== I79_019368 – Heterogeneous nuclear ribonucleoprotein D-like in Cricetulus griseus ==

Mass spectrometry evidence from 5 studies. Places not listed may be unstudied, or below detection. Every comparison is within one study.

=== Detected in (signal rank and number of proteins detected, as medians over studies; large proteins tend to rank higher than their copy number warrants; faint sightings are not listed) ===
CHO-K1 cells; #1100 of 4400 (3 studies, 410 to 1700)
CHO-K1GS cells; #1600 of 4700 (1 study)

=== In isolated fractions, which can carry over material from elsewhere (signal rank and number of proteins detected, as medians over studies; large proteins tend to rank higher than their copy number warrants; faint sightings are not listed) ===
CHO cells, culture medium; #260 of 1400 (1 study)
CHO cells, subcellular fractions pooled; #1300 of 4600 (1 study)